## Polar metabolites of wild-type Saccharomyces cerevisiae grown in rich YPAD medium

Wild-type budding yeast were grown in YPAD, a rich medium of yeast extract, peptone, glucose and adenine, and treated with DMSO as a solvent control. Whole-cell extracts were silylated and analysed by GC-MS with electron-impact ionization, which detects small polar compounds such as amino acids, organic acids, sugars and fatty acids.

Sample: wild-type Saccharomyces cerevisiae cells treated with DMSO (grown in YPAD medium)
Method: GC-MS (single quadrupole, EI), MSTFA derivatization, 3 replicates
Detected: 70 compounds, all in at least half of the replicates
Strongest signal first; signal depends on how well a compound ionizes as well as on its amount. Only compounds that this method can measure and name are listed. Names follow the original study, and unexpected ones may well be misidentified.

| rank | molecule | detected in |
| --- | --- | --- |
| 1 | Phosphate | 3/3 |
| 2 | Aspartic acid | 3/3 |
| 3 | Glycerol | 3/3 |
| 4 | Lysine | 3/3 |
| 5 | Pyroglutamic acid | 3/3 |
| 6 | Serine | 3/3 |
| 7 | Galactose | 3/3 |
| 8 | Valine | 3/3 |
| 9 | Threonine | 3/3 |
| 10 | Glutamic acid | 3/3 |
| 11 | Alanine | 3/3 |
| 12 | GABA | 3/3 |
| 13 | Glycine | 3/3 |
| 14 | Glucose | 3/3 |
| 15 | Leucine | 3/3 |
| 16 | myo-Inositol | 3/3 |
| 17 | Ornithine | 3/3 |
| 18 | Methionine | 3/3 |
| 19 | Succinic acid | 3/3 |
| 20 | Uracil | 3/3 |
| 21 | Inositol phosphate | 3/3 |
| 22 | Phenylalanine | 3/3 |
| 23 | Nicotinamide | 3/3 |
| 24 | Lactic acid | 3/3 |
| 25 | Proline | 3/3 |
| 26 | Malic acid | 3/3 |
| 27 | Threonic acid | 3/3 |
| 28 | Citric acid | 3/3 |
| 29 | Tyrosine | 3/3 |
| 30 | Asparagine | 3/3 |
| 31 | AMP | 3/3 |
| 32 | Lauric acid | 3/3 |
| 33 | Sorbitol | 3/3 |
| 34 | Hypoxanthine | 3/3 |
| 35 | Adenosine | 3/3 |
| 36 | Fumaric acid | 3/3 |
| 37 | Adenine | 3/3 |
| 38 | Threitol | 3/3 |
| 39 | Glutamine | 3/3 |
| 40 | 5-Aminolevulinic acid | 3/3 |
| 41 | Sorbose | 3/3 |
| 42 | Galactitol | 3/3 |
| 43 | Pyruvic acid | 3/3 |
| 44 | Uridine | 3/3 |
| 45 | Inosine | 3/3 |
| 46 | Azelaic acid | 3/3 |
| 47 | Xanthine | 3/3 |
| 48 | Lanthionine | 3/3 |
| 49 | Tartaric acid | 3/3 |
| 50 | Fructose | 3/3 |
| 51 | UMP | 2/3 |
| 52 | Glycerol 3-phosphate | 3/3 |
| 53 | Xylose | 2/3 |
| 54 | Cystathionine | 3/3 |
| 55 | Ergosterol | 3/3 |
| 56 | Aminoadipic acid | 3/3 |
| 57 | Hypotaurine | 3/3 |
| 58 | MG 14:0 | 3/3 |
| 59 | Ribitol | 3/3 |
| 60 | N-Acetylaspartic acid | 3/3 |
| 61 | Dehydroascorbic acid | 2/3 |
| 62 | Mannose | 3/3 |
| 63 | Galactonic acid | 2/3 |
| 64 | Ribonic acid gamma-lactone | 2/3 |
| 65 | Kynurenine | 3/3 |
| 66 | Spermidine | 2/3 |
| 67 | Sedoheptulose 7-phosphate | 2/3 |
| 68 | Uric acid | 3/3 |
| 69 | Xanthurenic acid | 2/3 |
| 70 | Arachidic acid | 2/3 |

Phosphate, aspartate, glycerol and lysine dominate the profile, followed by serine and pyroglutamate. Lysine is among the basic amino acids that yeast accumulate in the vacuole.